== Arabidopsis thaliana At4g38890 – tRNA-dihydrouridine(47) synthase [NAD(P)(+)]-like [Q9T0J6] ==

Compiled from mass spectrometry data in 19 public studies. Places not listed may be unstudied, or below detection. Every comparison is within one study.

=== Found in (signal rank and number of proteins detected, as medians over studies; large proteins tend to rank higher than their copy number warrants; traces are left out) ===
embryo | rank 590 of 1900 (1 study)
shoot | rank 2400 of 5200 (2 studies, 1700 to 3100)
whole plant | rank 3100 of 7700 (2 studies, 2700 to 3400)
seedling | rank 2800 of 5600 (8 studies, middle half 2500 to 3200)
root | rank 3200 of 6600 (5 studies, 2800 to 4100)
cell suspension culture | rank 2800 of 4800 (1 study)
mature pollen | rank 2500 of 3700 (1 study)

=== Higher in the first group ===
phosphate vs phosphate-starved, in Arabidopsis thaliana suspension cell cultures: 1.6× (n=4)
imbibed (48 h) vs after-ripened seeds, monosomal fraction, in seeds of Arabidopsis thaliana accession Col-0: 5.7× (n=3)
carbon starvation vs control with carbon, in atg7 knockout, in Arabidopsis thaliana plants: 4.1× (n=4)

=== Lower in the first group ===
Cvi-0 vs Col-0, imbibed seeds, monosomal fraction, in seeds of Arabidopsis thaliana accession Cvi-0 vs seeds of Arabidopsis thaliana accession Col-0: 3× (n=3)
72 h white light vs 0 h (etiolated), in whole seedlings of Arabidopsis thaliana Col-0 grown 3 days in the dark: 2.5× (n=3)
96 h white light vs 0 h (etiolated), in whole seedlings of Arabidopsis thaliana Col-0 grown 3 days in the dark: 2.3× (n=3)
carbon starvation vs control with carbon, in Arabidopsis thaliana Col-0 plants: 1.6× (n=4)
carbon starvation vs control with carbon, in atg5 knockout, in Arabidopsis thaliana plants: 2.4× (n=4)
nitrogen starvation vs control with nitrogen, in atg5 knockout, in Arabidopsis thaliana plants: 1.7× (n=4)
nitrogen starvation vs control with nitrogen, in atg7 knockout, in Arabidopsis thaliana plants: 1.7× (n=4)
carbon starvation vs control with carbon, in atg8 nine-gene mutant, in Arabidopsis thaliana plants: 1.8× (n=4)